Neurospora crassa NCU06576 (Uncharacterized protein)

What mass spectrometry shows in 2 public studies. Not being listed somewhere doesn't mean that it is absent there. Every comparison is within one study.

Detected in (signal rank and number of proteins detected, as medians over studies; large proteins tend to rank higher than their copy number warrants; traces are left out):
conidia | #1600 of 3600 (1 study)
mycelium | #1900 of 3600 (1 study)
cultured cells | #1900 of 3600 (1 study)